Rattus norvegicus Ubqln3, Ubiquilin-3

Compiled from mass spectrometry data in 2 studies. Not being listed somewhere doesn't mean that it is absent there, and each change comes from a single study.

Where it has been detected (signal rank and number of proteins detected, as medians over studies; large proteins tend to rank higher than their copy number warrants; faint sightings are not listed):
- testis — rank 1500 of 5600 (1 study)
- spermatids — rank 1700 of 4200 (1 study)
- spermatocytes — rank 2100 of 4300 (1 study)

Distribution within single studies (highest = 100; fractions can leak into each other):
- testis 100

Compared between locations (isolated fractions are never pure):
- testis vs kidney [Rattus norvegicus]: quantified only in testis (n=4)